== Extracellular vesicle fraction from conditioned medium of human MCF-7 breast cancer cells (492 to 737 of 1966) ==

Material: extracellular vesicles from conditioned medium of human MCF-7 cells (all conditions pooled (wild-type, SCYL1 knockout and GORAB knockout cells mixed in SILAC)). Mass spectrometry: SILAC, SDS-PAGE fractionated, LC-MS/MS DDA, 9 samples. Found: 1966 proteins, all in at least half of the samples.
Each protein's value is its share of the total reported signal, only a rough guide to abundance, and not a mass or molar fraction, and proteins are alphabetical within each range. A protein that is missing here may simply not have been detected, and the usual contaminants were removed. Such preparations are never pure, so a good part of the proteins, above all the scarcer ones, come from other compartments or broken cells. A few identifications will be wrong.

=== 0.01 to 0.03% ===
- ADAM10, Disintegrin and metalloproteinase domain-containing protein 10 [O14672]	known location: cell membrane and Golgi
- ADGRG6, Adhesion G-protein coupled receptor G6 [Q86SQ4]	known location: cell membrane
- AGL, Glycogen debranching enzyme [P35573]	known location: cytoplasm
- AMPD2, AMP deaminase 2 [Q01433]
- ANXA5, Annexin A5 [P08758]
- AP2M1, AP-2 complex subunit mu [Q96CW1]	known location: cell membrane and membrane
- ARCN1, Coatomer subunit delta [P48444]	known location: cytoplasm and Golgi
- ARFGEF1, Brefeldin A-inhibited guanine nucleotide-exchange protein 1 [Q9Y6D6]	known location: cytoplasm and perinuclear region
- ARHGDIA, Rho GDP-dissociation inhibitor 1 [P52565]	known location: cytoplasm
- ARPC3, Actin-related protein 2/3 complex subunit 3 [O15145]	known location: cytoplasm and cytoskeleton
- ARRDC1, Arrestin domain-containing protein 1 [Q8N5I2]	known location: cell membrane
- ASMTL, Probable bifunctional dTTP/UTP pyrophosphatase/methyltransferase protein [O95671]
- ASS1, Argininosuccinate synthase [P00966]	known location: cytoplasm and cytosol
- ATP2B1, Plasma membrane calcium-transporting ATPase 1 [P20020]	known location: cell membrane and basolateral cell membrane
- AZGP1, Zinc-alpha-2-glycoprotein [P25311]	known location: secreted
- B4GALT1, Beta-1,4-galactosyltransferase 1 [P15291]	known location: Golgi and cell membrane
- BLVRA, Biliverdin reductase A [P53004]	known location: cytoplasm and cytosol
- BTD, Biotinidase [P43251]	known location: secreted and extracellular space
- CALU, Calumenin [O43852]	known location: endoplasmic reticulum and Golgi
- CARS1, Cysteine--tRNA ligase, cytoplasmic [P49589]	known location: cytoplasm
- CELSR1, Cadherin EGF LAG seven-pass G-type receptor 1 [Q9NYQ6]	known location: cell membrane
- COL12A1, Collagen alpha-1(XII) chain [Q99715]	known location: secreted and extracellular space
- COL6A1, Collagen alpha-1(VI) chain [P12109]	known location: secreted and extracellular space
- COL6A3, Collagen alpha-3(VI) chain [P12111]	known location: secreted and extracellular space
- CYCS, Cytochrome c [P99999]	known location: mitochondrion
- DNAJC13, DnaJ homolog subfamily C member 13 [O75165]	known location: early endosome and early endosome membrane
- EEF1B2, Elongation factor 1-beta [P24534]
- ENPP1, Ectonucleotide pyrophosphatase/phosphodiesterase family member 1 [P22413]	known location: cell membrane and basolateral cell membrane
- EPCAM, Epithelial cell adhesion molecule [P16422]	known location: lateral cell membrane and cell junction
- ETF1, Eukaryotic peptide chain release factor subunit 1 [P62495]	known location: cytoplasm
- FTH1, Ferritin heavy chain [P02794]	known location: cytoplasm and lysosome
- G3BP1, Ras GTPase-activating protein-binding protein 1 [Q13283]	known location: cytoplasm and cytosol
- GBA1, Lysosomal acid glucosylceramidase [P04062]	known location: lysosome
- GFUS, GDP-L-fucose synthase [Q13630]
- GLB1, Beta-galactosidase [P16278]	known location: lysosome and cytoplasm
- GLRX3, Glutaredoxin-3 [O76003]	known location: cytoplasm and cytosol
- GNS, N-acetylglucosamine-6-sulfatase [P15586]	known location: lysosome
- GRN, Progranulin [P28799]	known location: secreted and lysosome
- GSTO1, Glutathione S-transferase omega-1 [P78417]	known location: cytoplasm and cytosol
- H1-2, Histone H1.2 [P16403]	known location: nucleus and chromosome
- HDLBP, Vigilin [Q00341]	known location: cytoplasm and nucleus
- HEATR6, HEAT repeat-containing protein 6 [Q6AI08]
- HNRNPUL2, Heterogeneous nuclear ribonucleoprotein U-like protein 2 [Q1KMD3]	known location: nucleus
- HPRT1, Hypoxanthine-guanine phosphoribosyltransferase [P00492]	known location: cytoplasm
- HSPA4L, Heat shock 70 kDa protein 4L [O95757]	known location: cytoplasm and nucleus
- HYOU1, Hypoxia up-regulated protein 1 [Q9Y4L1]	known location: endoplasmic reticulum
- IGFBP2, Insulin-like growth factor-binding protein 2 [P18065]	known location: secreted
- IGSF1, Immunoglobulin superfamily member 1 [Q8N6C5]	known location: membrane and secreted
- ITGA3, Integrin alpha-3 [P26006]	known location: cell membrane and cell projection
- ITGAV, Integrin alpha-V [P06756]	known location: cell membrane and cell junction
- ITGB6, Integrin beta-6 [P18564]	known location: cell membrane and cell junction
- KIF23, Kinesin-like protein KIF23 [Q02241]	known location: nucleus and cytoplasm
- KPNA2, Importin subunit alpha-1 [P52292]	known location: cytoplasm and nucleus
- KTN1, Kinectin [Q86UP2]	known location: endoplasmic reticulum
- LAMA3, Laminin subunit alpha-3 [Q16787]	known location: secreted and extracellular space
- LGMN, Legumain [Q99538]	known location: lysosome
- LRRFIP1, Leucine-rich repeat flightless-interacting protein 1 [Q32MZ4]	known location: nucleus and cytoplasm
- MAN1B1, Endoplasmic reticulum mannosyl-oligosaccharide 1,2-alpha-mannosidase [Q9UKM7]	known location: endoplasmic reticulum
- MAT2A, S-adenosylmethionine synthase isoform type-2 [P31153]
- MCM5, DNA replication licensing factor MCM5 [P33992]	known location: nucleus and chromosome
- MTOR, Serine/threonine-protein kinase mTOR [P42345]	known location: lysosome and endoplasmic reticulum
- MTREX, Exosome RNA helicase MTR4 [P42285]	known location: nucleus and nucleoplasm
- MYO1C, Unconventional myosin-Ic [O00159]	known location: cytoplasm and nucleus
- NAA15, N-alpha-acetyltransferase 15, NatA auxiliary subunit [Q9BXJ9]	known location: cytoplasm and nucleus
- NAGLU, Alpha-N-acetylglucosaminidase [P54802]	known location: lysosome
- NAMPT, Nicotinamide phosphoribosyltransferase [P43490]	known location: nucleus and cytoplasm
- NARS1, Asparagine--tRNA ligase, cytoplasmic [O43776]	known location: cytoplasm
- NCAPD2, Condensin complex subunit 1 [Q15021]	known location: nucleus and cytoplasm
- NECTIN1, Nectin-1 [Q15223]	known location: cell membrane and cell junction
- NEFM, Neurofilament medium polypeptide [P07197]	known location: cytoplasm and cytoskeleton
- NHERF1, Na(+)/H(+) exchange regulatory cofactor NHE-RF1 [O14745]	known location: cytoplasm and apical cell membrane
- NONO, Non-POU domain-containing octamer-binding protein [Q15233]	known location: nucleus and nucleolus
- NQO1, NAD(P)H dehydrogenase [quinone] 1 [P15559]	known location: cytoplasm and cytosol
- NRAS, GTPase NRas [P01111]	known location: cell membrane and Golgi
- NUDC, Nuclear migration protein nudC [Q9Y266]	known location: cytoplasm and cytoskeleton
- PLOD2, Procollagen-lysine,2-oxoglutarate 5-dioxygenase 2 [O00469]	known location: rough endoplasmic reticulum membrane
- PLS1, Plastin-1 [Q14651]	known location: cytoplasm and cell projection
- PODXL, Podocalyxin [O00592]	known location: apical cell membrane and cell projection
- PODXL2, Podocalyxin-like protein 2 [Q9NZ53]	known location: membrane
- PPA1, Inorganic pyrophosphatase [Q15181]	known location: cytoplasm
- PPP2CA, Serine/threonine-protein phosphatase 2A catalytic subunit alpha isoform [P67775]	known location: cytoplasm and nucleus
- PPP3CA, Protein phosphatase 3 catalytic subunit alpha [Q08209]	known location: cytoplasm and cell membrane
- PPP6R3, Serine/threonine-protein phosphatase 6 regulatory subunit 3 [Q5H9R7]	known location: cytoplasm and nucleus
- PRDX4, Peroxiredoxin-4 [Q13162]	known location: cytoplasm and endoplasmic reticulum
- PREP, Prolyl endopeptidase [P48147]	known location: cytoplasm
- PRMT1, Protein arginine N-methyltransferase 1 [Q99873]	known location: nucleus and nucleoplasm
- PRMT5, Protein arginine N-methyltransferase 5 [O14744]	known location: cytoplasm and nucleus
- PSMC2, 26S proteasome regulatory subunit 7 [P35998]	known location: cytoplasm
- PSMD11, 26S proteasome non-ATPase regulatory subunit 11 [O00231]	known location: nucleus and cytoplasm
- PSMD12, 26S proteasome non-ATPase regulatory subunit 12 [O00232]
- PSMD13, 26S proteasome non-ATPase regulatory subunit 13 [Q9UNM6]
- PSMD7, 26S proteasome non-ATPase regulatory subunit 7 [P51665]
- PSME2, Proteasome activator complex subunit 2 [Q9UL46]
- RAB1A, Ras-related protein Rab-1A [P62820]	known location: Golgi and endoplasmic reticulum
- RAB7A, Ras-related protein Rab-7a [P51149]	known location: cytoplasmic vesicle and phagosome membrane
- RAD23B, UV excision repair protein RAD23 homolog B [P54727]	known location: nucleus and cytoplasm
- RARS1, Arginine--tRNA ligase, cytoplasmic [P54136]	known location: cytoplasm and cytosol
- RNH1, Ribonuclease inhibitor [P13489]	known location: cytoplasm and nucleus
- RO60, RNA-binding protein RO60 [P10155]	known location: cytoplasm
- ROCK1, Rho-associated protein kinase 1 [Q13464]	known location: cytoplasm and cytoskeleton
- RPL27, Large ribosomal subunit protein eL27 [P61353]	known location: cytoplasm and cytosol
- RPL7A, Large ribosomal subunit protein eL8 [P62424]	known location: cytoplasm
- RPLP1, Large ribosomal subunit protein P1 [P05386]
- RPLP2, Large ribosomal subunit protein P2 [P05387]
- RPS12, Small ribosomal subunit protein eS12 [P25398]	known location: cytoplasm and nucleus
- RPS13, Small ribosomal subunit protein uS15 [P62277]	known location: cytoplasm and nucleus
- RPS16, Small ribosomal subunit protein uS9 [P62249]	known location: cytoplasm and nucleus
- RPS6, Small ribosomal subunit protein eS6 [P62753]	known location: cytoplasm and nucleus
- RUVBL2, RuvB-like 2 [Q9Y230]	known location: nucleus and nucleoplasm
- S100A16, Protein S100-A16 [Q96FQ6]	known location: nucleus and nucleolus
- SAFB, Scaffold attachment factor B1 [Q15424]	known location: nucleus
- SART3, Spliceosome associated factor 3, U4/U6 recycling protein [Q15020]	known location: nucleus and nucleoplasm
- SEMA3B, Semaphorin-3B [Q13214]	known location: secreted and endoplasmic reticulum
- SEPTIN11, Septin-11 [Q9NVA2]	known location: cytoplasm and cytoskeleton
- SEPTIN7, Septin-7 [Q16181]	known location: cytoplasm and chromosome
- SERINC5, Serine incorporator 5 [Q86VE9]	known location: cell membrane and cytoplasm
- SERPINH1, Serpin H1 [P50454]	known location: endoplasmic reticulum
- SLC12A2, Solute carrier family 12 member 2 [P55011]	known location: basolateral cell membrane
- SLC44A1, Choline transporter-like protein 1 [Q8WWI5]	known location: cell membrane and mitochondrion
- SMC3, Structural maintenance of chromosomes protein 3 [Q9UQE7]	known location: nucleus and chromosome
- SMC4, Structural maintenance of chromosomes protein 4 [Q9NTJ3]	known location: nucleus and cytoplasm
- SPOCK1, Testican-1 [Q08629]	known location: secreted and extracellular space
- SRSF1, Serine/arginine-rich splicing factor 1 [Q07955]	known location: cytoplasm and nucleus
- SRSF2, Serine/arginine-rich splicing factor 2 [Q01130]	known location: nucleus and nucleoplasm
- SRSF6, Serine/arginine-rich splicing factor 6 [Q13247]	known location: nucleus
- ST13/ST13P5/ST13P4, Hsc70-interacting protein [P50502]	known location: cytoplasm
- STOM, Stomatin [P27105]	known location: cell membrane and cytoplasm
- STRAP, Serine-threonine kinase receptor-associated protein [Q9Y3F4]	known location: cytoplasm and nucleus
- TBCD, Tubulin-specific chaperone D [Q9BTW9]	known location: cell junction and tight junction
- TGFBI, Transforming growth factor-beta-induced protein ig-h3 [Q15582]	known location: secreted and extracellular space
- TKFC, Triokinase/FMN cyclase [Q3LXA3]
- TNPO1, Transportin-1 [Q92973]	known location: cytoplasm and nucleus
- TOP1, DNA topoisomerase 1 [P11387]	known location: nucleus and nucleolus
- TPM2, Tropomyosin beta chain [P07951]	known location: cytoplasm and cytoskeleton
- TPT1, Translationally-controlled tumor protein [P13693]	known location: cytoplasm
- TRIM33, E3 ubiquitin-protein ligase TRIM33 [Q9UPN9]	known location: nucleus
- TUBA4A, Tubulin alpha-4A chain [P68366]	known location: cytoplasm and cytoskeleton
- TUBB3, Tubulin beta-3 chain [Q13509]	known location: cytoplasm and cytoskeleton
- UBA2, SUMO-activating enzyme subunit 2 [Q9UBT2]	known location: cytoplasm and nucleus
- USP10, Ubiquitin carboxyl-terminal hydrolase 10 [Q14694]	known location: cytoplasm and nucleus
- USP47, Ubiquitin carboxyl-terminal hydrolase 47 [Q96K76]	known location: cytoplasm
- USP8, Ubiquitin carboxyl-terminal hydrolase 8 [P40818]	known location: cytoplasm and nucleus
- VAT1, Synaptic vesicle membrane protein VAT-1 homolog [Q99536]	known location: cytoplasm and mitochondrion
- VGF, Neurosecretory protein VGF [O15240]	known location: secreted and cytoplasmic vesicle

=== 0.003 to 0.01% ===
- ADGRL1, Adhesion G protein-coupled receptor L1 [O94910]	known location: cell membrane and cell projection
- ADH5, Alcohol dehydrogenase class-3 [P11766]	known location: cytoplasm
- ALDH9A1, 4-trimethylaminobutyraldehyde dehydrogenase [P49189]	known location: cytoplasm and cytosol
- ANK3, Ankyrin-3 [Q12955]	known location: cytoplasm and cytoskeleton
- ANP32E, Acidic leucine-rich nuclear phosphoprotein 32 family member E [Q9BTT0]	known location: cytoplasm and nucleus
- AP1M2, AP-1 complex subunit mu-2 [Q9Y6Q5]	known location: Golgi and cytoplasmic vesicle
- AP2A2, AP-2 complex subunit alpha-2 [O94973]	known location: cell membrane and membrane
- AP3D1, AP-3 complex subunit delta-1 [O14617]	known location: cytoplasm and Golgi
- APMAP, Adipocyte plasma membrane-associated protein [Q9HDC9]	known location: membrane
- ARFGEF2, Brefeldin A-inhibited guanine nucleotide-exchange protein 2 [Q9Y6D5]	known location: cytoplasm and membrane
- ATP1B3, Sodium/potassium-transporting ATPase subunit beta-3 [P54709]	known location: apical cell membrane and basolateral cell membrane
- BASP1, Brain acid soluble protein 1 [P80723]	known location: cell membrane and cell projection
- BSG, Basigin [P35613]	known location: melanosome and cell membrane
- CANT1, Soluble calcium-activated nucleotidase 1 [Q8WVQ1]	known location: endoplasmic reticulum and Golgi
- CANX, Calnexin [P27824]	known location: endoplasmic reticulum and mitochondrion
- CD47, Leukocyte surface antigen CD47 [Q08722]	known location: cell membrane
- CDCP1, CUB domain-containing protein 1 [Q9H5V8]	known location: cell membrane and secreted
- CKAP5, Cytoskeleton-associated protein 5 [Q14008]	known location: cytoplasm and cytoskeleton
- CLDN3, Claudin-3 [O15551]	known location: cell junction and tight junction
- COPE, Coatomer subunit epsilon [O14579]	known location: cytoplasm and Golgi
- CROCC, Rootletin [Q5TZA2]	known location: cytoplasm and cytoskeleton
- CTPS2, CTP synthase 2 [Q9NRF8]
- CTSA, Lysosomal protective protein [P10619]	known location: lysosome
- CUL1, Cullin-1 [Q13616]
- DCTPP1, dCTP pyrophosphatase 1 [Q9H773]	known location: mitochondrion and nucleus
- DDX1, ATP-dependent RNA helicase DDX1 [Q92499]	known location: nucleus and cytoplasm
- DKC1, H/ACA ribonucleoprotein complex subunit DKC1 [O60832]	known location: nucleus and nucleolus
- EIF3I, Eukaryotic translation initiation factor 3 subunit I [Q13347]	known location: cytoplasm
- EIF3L, Eukaryotic translation initiation factor 3 subunit L [Q9Y262]	known location: cytoplasm
- ELP1, Elongator complex protein 1 [O95163]	known location: cytoplasm and nucleus
- ERBB3, Receptor tyrosine-protein kinase erbB-3 [P21860]	known location: cell membrane and secreted
- F11R, Junctional adhesion molecule A [Q9Y624]	known location: cell junction and tight junction
- FAH, Fumarylacetoacetase [P16930]
- FBP2, Fructose-1,6-bisphosphatase isozyme 2 [O00757]	known location: cell junction and cytoplasm
- GBF1, Golgi-specific brefeldin A-resistance guanine nucleotide exchange factor 1 [Q92538]	known location: Golgi and endoplasmic reticulum
- GMPS, GMP synthase [glutamine-hydrolyzing] [P49915]	known location: cytoplasm and cytosol
- GNAI3, Guanine nucleotide-binding protein G(i) subunit alpha-3 [P08754]	known location: cytoplasm and cell membrane
- GNPDA1, Glucosamine-6-phosphate deaminase 1 [P46926]	known location: cytoplasm
- GSTM3, Glutathione S-transferase Mu 3 [P21266]	known location: cytoplasm
- H3BN98, 40S ribosomal protein S15a
- HIP1R, Huntingtin-interacting protein 1-related protein [O75146]	known location: cytoplasm and perinuclear region
- HNRNPA2B1, Heterogeneous nuclear ribonucleoproteins A2/B1 [P22626]	known location: nucleus and nucleoplasm
- IMPDH2, Inosine-5'-monophosphate dehydrogenase 2 [P12268]	known location: cytoplasm and nucleus
- ITGA5, Integrin alpha-5 [P08648]	known location: cell membrane and cell junction
- KDM1A, Lysine-specific histone demethylase 1A [O60341]	known location: nucleus and chromosome
- LMAN2, Vesicular integral-membrane protein VIP36 [Q12907]	known location: endoplasmic reticulum and Golgi
- LYPD3, Ly6/PLAUR domain-containing protein 3 [O95274]	known location: cell membrane
- MCM7, DNA replication licensing factor MCM7 [P33993]	known location: nucleus and chromosome
- MUC5AC, Mucin-5AC [P98088]	known location: secreted
- MYG1, MYG1 exonuclease [Q9HB07]	known location: nucleus and nucleoplasm
- NAXE, NAD(P)H-hydrate epimerase [Q8NCW5]	known location: mitochondrion and secreted
- NECTIN2, Nectin-2 [Q92692]	known location: cell membrane
- NECTIN4, Nectin-4 [Q96NY8]	known location: cell membrane and cell junction
- PFKL, ATP-dependent 6-phosphofructokinase, liver type [P17858]	known location: cytoplasm
- PHGDH, D-3-phosphoglycerate dehydrogenase [O43175]
- PNPO, Pyridoxine-5'-phosphate oxidase [Q9NVS9]
- PRCP, Lysosomal Pro-X carboxypeptidase [P42785]	known location: lysosome
- PSMC1, 26S proteasome regulatory subunit 4 [P62191]	known location: cytoplasm and nucleus
- PSMC3, 26S proteasome regulatory subunit 6A [P17980]	known location: cytoplasm and nucleus
- PSMC5, 26S proteasome regulatory subunit 8 [P62195]	known location: cytoplasm and nucleus
- PTK7, Inactive tyrosine-protein kinase 7 [Q13308]	known location: membrane and cell junction
- RAB11B/RAB11A, Ras-related protein Rab-11B [Q15907]	known location: recycling endosome membrane and cytoplasmic vesicle
- RAB6A, Ras-related protein Rab-6A [P20340]	known location: Golgi and cytoplasmic vesicle
- RABGAP1, Rab GTPase-activating protein 1 [Q9Y3P9]	known location: cytoplasm and cytosol
- RAD50, DNA repair protein RAD50 [Q92878]	known location: nucleus and chromosome
- RANGAP1, Ran GTPase-activating protein 1 [P46060]	known location: cytoplasm and nucleus
- RHOA, Transforming protein RhoA [P61586]	known location: cell membrane and cytoplasm
- RPL13, Large ribosomal subunit protein eL13 [P26373]	known location: cytoplasm
- RPL17, Large ribosomal subunit protein uL22 [P18621]	known location: cytoplasm
- RPL19, Large ribosomal subunit protein eL19 [P84098]	known location: cytoplasm
- RPS17, Small ribosomal subunit protein eS17 [P08708]	known location: cytoplasm and nucleus
- RPS25, Small ribosomal subunit protein eS25 [P62851]	known location: cytoplasm
- RPS7, Small ribosomal subunit protein eS7 [P62081]	known location: cytoplasm and cytoskeleton
- RSF1, Remodeling and spacing factor 1 [Q96T23]	known location: nucleus
- SCRIB, Protein scribble homolog [Q14160]	known location: cell membrane and cell junction
- SCUBE2, Signal peptide, CUB and EGF-like domain-containing protein 2 [Q9NQ36]	known location: secreted and cell surface
- SDC2, Syndecan-2 [P34741]	known location: membrane
- SDK1, Protein sidekick-1 [Q7Z5N4]	known location: cell membrane and synapse
- SEC23A, Protein transport protein Sec23A [Q15436]	known location: cytoplasmic vesicle and copii-coated vesicle membrane
- SEC23B, Protein transport protein Sec23B [Q15437]	known location: cytoplasmic vesicle and copii-coated vesicle membrane
- SERPINB6, Serpin B6 [P35237]	known location: cytoplasm
- SKIC3, Superkiller complex protein 3 [Q6PGP7]	known location: cytoplasm and nucleus
- SLITRK6, SLIT and NTRK-like protein 6 [Q9H5Y7]	known location: cell membrane
- SMARCA5, SWI/SNF-related matrix-associated actin-dependent regulator of chromatin subfamily A member 5 [O60264]	known location: nucleus and chromosome
- SMC2, Structural maintenance of chromosomes protein 2 [O95347]	known location: nucleus and cytoplasm
- SMG1, Serine/threonine-protein kinase SMG1 [Q96Q15]	known location: nucleus and cytoplasm
- SNRPB/SNRPN, Small nuclear ribonucleoprotein-associated proteins B and B' [P14678]	known location: cytoplasm and cytosol
- SNRPD1, Small nuclear ribonucleoprotein Sm D1 [P62314]	known location: cytoplasm and cytosol
- SRRT, Serrate RNA effector molecule homolog [Q9BXP5]	known location: nucleus and nucleoplasm
- SUB1, Activated RNA polymerase II transcriptional coactivator p15 [P53999]	known location: nucleus
- SUPT5H, Transcription elongation factor SPT5 [O00267]	known location: nucleus
- TACSTD2, Tumor-associated calcium signal transducer 2 [P09758]	known location: membrane
- TFG, Protein TFG [Q92734]	known location: endoplasmic reticulum
- THOP1, Thimet oligopeptidase [P52888]	known location: cytoplasm
- TSNAX, Translin-associated protein X [Q99598]	known location: cytoplasm and perinuclear region
- TTLL12, Tubulin--tyrosine ligase-like protein 12 [Q14166]	known location: cytoplasm and midbody
- USP32, Ubiquitin carboxyl-terminal hydrolase 32 [Q8NFA0]	known location: Golgi
- VNN1, Pantetheinase [O95497]	known location: cell membrane
- VPS26A, Vacuolar protein sorting-associated protein 26A [O75436]	known location: cytoplasm and endosome membrane
- XPNPEP1, Xaa-Pro aminopeptidase 1 [Q9NQW7]	known location: cytoplasm and cytosol
- YBX1, Y-box-binding protein 1 [P67809]	known location: cytoplasm and nucleus
- YWHAH, 14-3-3 protein eta [Q04917]